# Surf6 Surfeit locus protein 6 in Mus musculus

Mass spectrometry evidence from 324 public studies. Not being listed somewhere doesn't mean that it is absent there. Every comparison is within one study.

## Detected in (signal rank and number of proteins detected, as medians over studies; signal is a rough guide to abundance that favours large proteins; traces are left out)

induced regulatory T cells — #420 of 3800 (1 study)
naive CD8+ T cells — #730 of 4700 (2 studies, 530 to 940)
Th17 cells — #990 of 6000 (1 study)
colon epithelium (Mus musculus with Citrobacter rodentium) — #1100 of 6300 (1 study)
small cell lung cancer cells — #1000 of 5700 (1 study)
lymph node T cells — #1200 of 7000 (1 study)
J774A.1 cells — #1100 of 5900 (1 study)
B16 cells — #1100 of 5600 (1 study)
primary neurons — #1400 of 9200 (1 study)
B cells — #1200 of 6000 (3 studies, 850 to 2600)
LLC cells — #1100 of 5500 (1 study)
BMA3.1A7 cells — #1200 of 5500 (1 study)
CGR8 cells — #1200 of 6000 (1 study)
peritoneal exudate cells — #1200 of 4700 (1 study)
marginal zone B cells — #1200 of 4900 (1 study)
splenic marginal zone B cells — #1200 of 4900 (1 study)
naive CD4+ T cells — #1100 of 3800 (3 studies, 760 to 1700)
T cells — #1400 of 6100 (3 studies, 550 to 1900)
spleen B cells — #1400 of 5900 (2 studies, 1300 to 1400)
MH22a cells — #1400 of 6300 (1 study)
nucleus pulposus — #1200 of 4300 (1 study)
IMG microglial cells — #1600 of 7700 (2 studies, 1100 to 2100)
Neuro-2a cells — #1600 of 6900 (3 studies, 1000 to 3400)
C2C12 cells — #1600 of 7200 (1 study)
ML-1 cells — #1600 of 7000 (1 study)
Paneth cells (Mus musculus with Salmonella enterica) — #1400 of 4600 (1 study)
MEF cells — #1400 of 5100 (1 study)
CD8+ T cells — #1700 of 6600 (13 studies, middle half 1300 to 1900)
spermatogonia — #1600 of 5900 (2 studies, 850 to 2300)
muscle-tendon junction — #1200 of 3400 (1 study)
fibroblasts — #1700 of 6400 (2 studies, 1400 to 1900)
activated B cells — #1900 of 7800 (2 studies, 1400 to 2300)
Paneth cells — #1400 of 4600 (1 study)
embryonic stem cells — #1500 of 5000 (23 studies, middle half 1200 to 1800)
primary myoblasts — #1500 of 5000 (2 studies, 1500 to 1600)
E0771 cells — #1700 of 6000 (1 study)
anterior presomitic mesoderm — #1900 of 7500 (1 study)
embryo — #1600 of 5400 (2 studies, 1400 to 1900)
lung neutrophils — #1400 of 3800 (1 study)
posterior presomitic mesoderm — #1900 of 7400 (1 study)
somites — #2000 of 7500 (1 study)
immortalized bone marrow-derived macrophages — #1500 of 3900 (4 studies, 1400 to 1600)
muscle stem cells — #1800 of 5900 (2 studies, 1700 to 1900)
intestinal crypts — #1500 of 4100 (1 study)
gastruloids — #1700 of 5000 (1 study)
RAW264.7 cells — #1800 of 5100 (4 studies, 1100 to 2700)
kidney tubules — #2000 of 6100 (2 studies, 810 to 3200)
immortalized macrophages — #1800 of 4900 (1 study)
B16-F10 cells — #2300 of 7400 (1 study)
macrophages — #2000 of 5500 (2 studies, 1800 to 2200)
peritoneal macrophages — #2200 of 6800 (1 study)
mIMCD-3 cells — #1900 of 5100 (2 studies, 1500 to 2400)
blood progenitor cells — #2500 of 8300 (1 study)
skin fibroblasts — #2000 of 5400 (1 study)
hematopoietic progenitor cells — #2200 of 6600 (1 study)
thymus — #2400 of 7900 (2 studies, 1700 to 3200)
Th2 cells — #2300 of 7200 (2 studies, 2100 to 2600)
NSC-34 cells — #2200 of 6300 (1 study)
neural retina — #2200 of 6200 (2 studies, 2000 to 2500)
colon — #2600 of 8200 (4 studies, 1800 to 4100)
tenocytes — #2300 of 6200 (1 study)
activated splenocytes — #2000 of 5000 (1 study)
natural killer cells — #1900 of 4600 (2 studies, 1600 to 2300)
GT1-7 cells — #1900 of 4200 (1 study)
LM3 cells — #2200 of 5800 (1 study)
CD4+ T cells — #2400 of 6600 (8 studies, middle half 1200 to 2600)
iKras PDAC cells — #2100 of 5100 (1 study)
head — #2200 of 5800 (1 study)
Hoxb8-FL cells — #1500 of 2600 (1 study)
Hoxb8 progenitor cells — #2000 of 4800 (1 study)
preMegE bone marrow progenitors — #1900 of 4200 (1 study)
spinal cord stem cell cultures — #2600 of 7700 (1 study)
NIH-3T3 cells — #2200 of 5300 (6 studies, 1300 to 2800)
testis — #2500 of 7200 (3 studies, 1300 to 5600)
pluripotent stem cells — #2500 of 7000 (1 study)
peritoneal mast cells — #2000 of 4700 (1 study)
glomerulus — #2400 of 6200 (4 studies, 2000 to 3800)
RIL-175 cells — #1300 of 1900 (1 study)
kidney medullary cells — #2000 of 4200 (1 study)
CLU177 cells — #2000 of 4100 (1 study)
retina — #2200 of 5300 (6 studies, 460 to 4000)
hepatocytes — #2500 of 6600 (3 studies, 1800 to 4100)
cytotoxic T cells — #2500 of 6600 (5 studies, 2000 to 2900)
adipose tissue — #2500 of 6500 (1 study)
pancreatic cancer cells — #2600 of 7100 (1 study)
T-cell blasts — #2000 of 4100 (1 study)
hepatoma cells — #2900 of 8600 (1 study)
preCFU-E bone marrow progenitors — #2100 of 4400 (1 study)
glomerular endothelial cells — #2000 of 4000 (1 study)
spleen T cells — #1800 of 3300 (1 study)
N9 microglia — #2500 of 6300 (1 study)
MutuDC cells — #2500 of 6400 (1 study)
blastocyst — #2100 of 4400 (3 studies, 2100 to 2400)
colon epithelial cells — #2600 of 6800 (3 studies, 2400 to 2800)
cortical GFP-negative cells — #2000 of 3900 (2 studies)
pre-B cells — #1800 of 3100 (1 study)
kidney glomerulus — #3000 of 8800 (1 study)
embryonic fibroblasts — #2600 of 6400 (17 studies, middle half 2100 to 3500)
neural stem cells — #2600 of 6000 (2 studies, 2000 to 3200)
spermatocytes — #2800 of 7000 (1 study)
pancreatic cancer organoids — #2400 of 5100 (1 study)
cultured microglia — #2800 of 7000 (1 study)
gastric epithelial cells — #2200 of 4400 (1 study)
mast cells — #2800 of 6600 (1 study)
pancreas — #3000 of 7400 (2 studies, 2600 to 3300)
Ba/F3 cells — #2500 of 5300 (2 studies, 1900 to 3100)
splenic red pulp macrophages — #2800 of 6400 (1 study)
femur — #2800 of 6200 (1 study)
pelvis — #2800 of 6100 (1 study)
RAW264.7 cells (Mus musculus with Streptococcus suis) — #1900 of 2800 (1 study)
activated CD4+ T cells — #2400 of 4600 (2 studies, 2100 to 2700)
BV-2 cells — #2800 of 6200 (3 studies, 1900 to 3200)
hippocampal neurons — #3200 of 8000 (1 study)
forearm bone — #2900 of 6400 (1 study)
calvaria — #2400 of 4600 (1 study)
intestine — #3200 of 7600 (3 studies, 2800 to 3400)
mini-oocytes — #2900 of 6000 (1 study)
neuroblastoma tumor — #3400 of 8200 (2 studies, 2300 to 4400)
embryo head — #3200 of 7400 (1 study)
soleus muscle — #2600 of 4900 (2 studies, 2100 to 3100)
cortical neurons — #2800 of 5800 (4 studies, 2200 to 4100)
osteoclasts — #2200 of 3400 (1 study)
lineage-negative bone marrow cells — #2400 of 4000 (1 study)
ovary — #3200 of 6900 (2 studies, 2600 to 3800)
spleen — #3400 of 7800 (8 studies, middle half 1600 to 3900)
cortical astrocytes — #3100 of 6500 (1 study)
bone marrow pro/pre-B cells — #2500 of 4200 (1 study)
retinal progenitor cells — #2700 of 4700 (1 study)
neocortex — #2800 of 5100 (1 study)
AML cells — #2900 of 5600 (1 study)
intestinal epithelial cells — #3400 of 7300 (1 study)
bone marrow-derived macrophages — #3100 of 6200 (7 studies, 1800 to 4000)
brain — #3500 of 7600 (7 studies, 1300 to 5000)
kidney — #3400 of 7400 (7 studies, 1800 to 4600)
mesangial cells — #2400 of 3500 (1 study)
bEnd.3 cells — #3000 of 5600 (1 study)
Hoxb8-derived macrophages — #2900 of 5100 (2 studies, 2400 to 3400)
brown adipose tissue — #2900 of 5300 (2 studies, 2800 to 3100)
paw skin — #3400 of 6900 (2 studies, 3200 to 3600)
liver — #3300 of 6400 (22 studies, middle half 2900 to 4400)
forebrain — #3600 of 7600 (1 study)
heart left ventricle — #3000 of 5100 (1 study)
lung — #3800 of 8400 (5 studies, 1300 to 6100)
inhibitory forebrain neurons — #2600 of 3800 (1 study)
Hepa 1-6 cells — #3400 of 6100 (2 studies, 1700 to 5000)
skeletal muscle — #3100 of 5100 (4 studies, 930 to 5400)
microglia — #3600 of 6700 (6 studies, 1100 to 5700)
colon (Mus musculus with Citrobacter rodentium) — #3000 of 4700 (1 study)
glomeruli — #4500 of 9700 (1 study)
hippocampus — #4100 of 7700 (3 studies, 3300 to 4400)
spinal cord neural stem cells — #3400 of 5400 (1 study)
cancer-associated fibroblasts — #3500 of 5500 (1 study)
MIN6 cells — #4300 of 8300 (1 study)
subcutaneous white adipose tissue — #4100 of 6900 (2 studies, 2800 to 5500)
small intestine — #3600 of 5200 (1 study)
pancreatic epithelial cells — #3700 of 5400 (1 study)
lung adenocarcinoma cells — #3900 of 5500 (1 study)
striatum — #4900 of 8800 (1 study)
diaphragm — #4100 of 6100 (1 study)
dorsal root ganglion — #5000 of 8800 (2 studies, 4600 to 5300)
cerebellum — #4400 of 6900 (3 studies, 3600 to 4700)
proximal colon — #4100 of 5900 (1 study)
spinal cord macrophages — #5000 of 8400 (1 study)
sciatic nerve — #4600 of 7100 (2 studies, 4500 to 4700)
pancreatic islets — #5000 of 8400 (3 studies, 2500 to 5700)
round spermatids — #4700 of 7000 (1 study)
gonadal white adipocytes — #5000 of 7600 (1 study)
thalamus — #5900 of 8800 (1 study)

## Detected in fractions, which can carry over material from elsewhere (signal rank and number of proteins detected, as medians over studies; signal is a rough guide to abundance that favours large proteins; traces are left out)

C2C12 cells, nucleus — #260 of 5800 (1 study)
pluripotent stem cells, chromatin — #280 of 5600 (1 study)
embryonic stem cells, acid-extracted histones — #210 of 1200 (1 study)
embryonic stem cells, nucleus — #460 of 4900 (2 studies, 450 to 460)
embryonic stem cells, chromatin — #390 of 3400 (6 studies, 190 to 630)
embryonic stem cells, mitotic chromosomes — #380 of 3100 (1 study)
leptotene/zygotene spermatocytes, chromatin — #290 of 1700 (1 study)
forebrain excitatory neurons, nucleus — #470 of 2100 (1 study)
early differentiated embryonic stem cells, chromatin — #680 of 4200 (1 study)
epiblast stem cells, chromatin — #820 of 4000 (1 study)
iKras PDAC cells, RNA-bound proteins (OOPS interface) — #630 of 2200 (1 study)
iKras PDAC cells, OOPS organic phase — #760 of 2600 (1 study)
T-cell blasts, T-cell immunological synaptosomes — #910 of 3300 (1 study)
T-cell blasts, exosomes — #900 of 3100 (1 study)
stem cells, chromatin — #1400 of 4600 (1 study)
brain microvessels, microvascular fragments — #2700 of 9100 (1 study)

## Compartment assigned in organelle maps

nucleus, non-chromatin — E14TG2a cells
nucleus — RAW264.7 cells

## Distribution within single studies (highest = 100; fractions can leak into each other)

glomerular endothelial cells 100, mesangial cells 54, podocytes 36
blastocyst 100, morula 81, 8-cell embryo 53, 4-cell embryo 26, down to late 2-cell embryo 7
microglia 100, cultured microglia 47, BV-2 cells 35
fractions of neural stem cells: nucleus 100, whole 50, cytosol 22

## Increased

mouse oocytes and preimplantation embryos | 8-cell embryo vs 4-cell embryo | 1.8× (n=3)
primary B cells from mouse lymph nodes | activated vs naive | 1.7× (n=3)
blastocysts from C57BL/6J female x PWK/PhJ male mice, cultured in vitro from 8-cell embryos vs full-grown oocytes of C57BL/6J female mice | blastocyst vs full-grown oocyte | quantified only in Blastocyst (n=2)
EpCAM+ colonic epithelial cells sorted from distal colon of C57BL/6 mice | wild-type C. rodentium-attached cells (6 dpi) vs uninfected | 1.5× (n=3)
EpCAM+ colonic epithelial cells sorted from distal colon of C57BL/6 mice | CRM12 C. rodentium-attached cells (6 dpi) vs uninfected | 1.8× (n=3)
distal colon of mice | treated vs untreated | 1.6× (n=8)
cultured early preimplantation embryos of mice | cycloheximide (9 h) vs untreated (9 h) | 4× (n=2)
cultured early preimplantation embryos of mice | MG132 (9 h) vs untreated (9 h) | 3.6× (n=2)
immortalized bone-marrow-derived macrophages from mice | transfected Kdo2-lipid A (1 ng/mL, 24 h) vs untreated | 1.7× (n=3)
intestinal epithelial cells isolated from the colon of mice | wild-type Citrobacter rodentium infection vs uninfected | 2.4× (n=2)
mouse oocytes and preimplantation embryos | late 2-cell embryo vs late 1-cell embryo | quantified only in late 2-cell (n=3)
leukemia stem cell-enriched GFP+Kit+ bone marrow cells from mice transplanted with LSK cells transduced with an oncogene | AML1-ETO-driven vs MLL-AF9-driven leukemia | 1.6× (n=4)
liver of mice | liver-specific Lonp1 knockout vs wild type | 2.1× (n=3)
whole lung of C57BL/6 mice | old (24 months) vs young (3 months) | 2.2× (n=4)
mouse embryonic fibroblast (MEF) cells | osmotic stress (sucrose 450 mosm/L, 24 h) vs control medium, both Bpgm knockdown | 1.6× (n=5)
RAW264.7-Dox-Cas9 mouse macrophage cells with Cas9 induced by doxycycline | Psmb7 knockout vs ROSA control knockout, untreated | 2.6× (n=3)
RAW264.7-Dox-Cas9 mouse macrophage cells with Cas9 induced by doxycycline | Psmb7 knockout vs ROSA control knockout, both stimulated with LPS | 2.3× (n=3)
right ventricle of mice | Pkp2 conditional knockout vs control | 1.6× (n=5)

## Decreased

splenic follicular B cells from mice, sorted and activated in culture with anti-IgM and IL-4 for 24 h | Myc knockout vs control | 1.8× (n=3)
B cells purified from lymph nodes of adult C57BL/6 mice | anti-IgM (40 h) vs naive | 1.5× (n=3)
EpCAM+ colonic epithelial cells sorted from distal colon of C57BL/6 mice | C. rodentium-attached vs non-attached cells, wild-type infection at 6 dpi | 1.6× (n=3)
EpCAM+ colonic epithelial cells sorted from distal colon of C57BL/6 mice | C. rodentium-attached vs non-attached cells, CRM12 infection at 6 dpi | 1.6× (n=3)
cultured dorsal root ganglion explants of adult wild-type mice | oxaliplatin (50 uM, 48 h) vs vehicle | 2.2× (n=4)
cultured dorsal root ganglion explants of adult wild-type mice | oxaliplatin (25 uM, 48 h) vs vehicle | 1.8× (n=4)
chromatin purified by SPACE from 46C mouse embryonic stem cells | 2i + LIF medium vs serum + LIF medium | 1.8× (n=2)
neutrophils differentiated from mouse Hoxb8 cells for 4 days vs mouse Hoxb8 cell-derived progenitors, before differentiation | day 4 neutrophils vs day 0 progenitors, control cells | 2.6× (n=3)
inguinal white adipose tissue of adult male C57BL/6J mice | high-fat diet-induced obesity vs chow-fed control | quantified only in chow control (n=5)
liver of mice | high-fat diet vs normal chow diet | 2× (n=8)
primary hepatocytes isolated from liver of adult male C57BL/6NTac mice and 2D-cultured vs liver of adult male C57BL/6NTac mice | 24 h 2D culture of primary hepatocytes vs whole liver | 4.7× (n=8)

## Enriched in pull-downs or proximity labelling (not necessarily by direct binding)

anti-FLAG pull-downs from nuclear extracts of mouse E14 embryonic stem cells | Mta3-FLAG pull-down vs untagged control pull-down | 3.3× (n=3, technical repeats)
mitotic lysate pellet of metaphase-arrested mouse E14Tg2a embryonic stem cells | flow-sorted mitotic chromosomes vs mitotic lysate pellet | 4.5× (n=3)
EU-RNA click-chemistry pull-downs from mouse embryonic stem cells | EU-labelled vs no-EU control, 0 h of NANOG degradation | quantified only in EU 0 h (n=3)
EU-RNA click-chemistry pull-downs from mouse embryonic stem cells | EU-labelled vs no-EU control, 2 h of NANOG degradation | 8× (n=3)
EU-RNA click-chemistry pull-downs from mouse embryonic stem cells | EU-labelled vs no-EU control, 6 h of NANOG degradation | 4.1× (n=3)
TRAP eluates from hearts of RiboTag mice | HA ribosome pull-down vs control without HA, after transverse aortic constriction | quantified only in TAC HA (n=4)
oligo-dT pull-downs of mRNA-bound proteins from mouse mIMCD-3 cells | UV-crosslinked vs non-crosslinked oligo-dT pull-down, normoxia | 2.6× (n=4)
streptavidin pull-downs of biotinylated proteins from S-phase synchronized mouse NIH3T3 cells | MCM2-TurboID pull-down vs control | quantified only in MCM2 (n=2)
streptavidin pull-downs of biotinylated proteins from S-phase synchronized mouse NIH3T3 cells | POLE3-TurboID pull-down vs control | quantified only in POLE3 (n=2)
streptavidin pull-downs of biotinylated proteins from S-phase synchronized mouse NIH3T3 cells | POLE4-TurboID pull-down vs control | quantified only in POLE4 (n=2)

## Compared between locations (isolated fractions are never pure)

Mus musculus | liver vs brain | 1.6× higher (n=2)
Mus musculus | mesangial cells vs endothelial cells | 1.8× lower (n=5)
mouse neural stem cells | nucleus vs whole cell input | 2× higher (n=4)
mouse neural stem cells | nucleus vs cytosol | 4.4× higher (n=4)
Mus musculus | sorted mast cells vs total peritoneal exudate cells | 1.7× lower (n=6)
Mus musculus | pDC vs cDC1 | 2× lower (n=4)
Mus musculus | pDC vs cDC2 | 1.5× lower (n=4)
Mus musculus | podocytes vs endothelial cells | 2.8× lower (n=5)
Mus musculus | outer nuclear layer vs photoreceptor segments, in control mice | 2.2× higher (n=6)
Mus musculus T-cell blasts | exosomes vs parental cell lysate | 7.2× higher (n=3)
Mus musculus T-cell blasts | TIS vs parental cell lysate | 6.6× higher (n=3)
Mus musculus T-cell blasts | exosomes vs parental cell lysate | 4.3× lower (n=3)
soleus muscle of mice, dissected into parts | tendon vs central muscle | 3.7× lower (n=4)
soleus muscle of mice, dissected into parts | tendon vs muscle-tendon junction | 3.5× lower (n=4)

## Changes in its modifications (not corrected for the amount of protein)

S55 phosphorylation (P70279): mouse Ba/F3 pro-B cells expressing JAK2 | JAK2 V617F vs wild-type JAK2, both untreated | 2.9× lower (n=4)
S55 phosphorylation (P70279): mouse Ba/F3 pro-B cells expressing JAK2 | ruxolitinib and EPO vs EPO alone, wild-type JAK2 | 1.5× lower (n=4)
S97 phosphorylation (P70279): mouse Ba/F3 pro-B cells expressing JAK2 | EPO vs untreated, wild-type JAK2 | 2.2× higher (n=4)
S97 phosphorylation (P70279): mouse Ba/F3 pro-B cells expressing JAK2 | ruxolitinib and EPO vs EPO alone, wild-type JAK2 | 2× lower (n=4)
S97 phosphorylation (P70279): mouse embryonic stem cells grown in SILAC medium | cisplatin (5 µM, 4 h) vs untreated | 3.3× higher (n=6)
S97 phosphorylation (P70279): mouse embryonic stem cells grown in SILAC medium | etoposide (0.5 µM, 4 h) vs untreated | 2.2× lower (n=2)
S97 phosphorylation (P70279): Erk1-knockout, Erk2-null mouse embryonic stem cells expressing analogue-sensitive Erk2 Q103A and inducible cRAF-ErT2 | 4OHT induction of cRAF-ErT2 (2 h) vs non-induced, both with DMSO | 1.6× higher (n=3)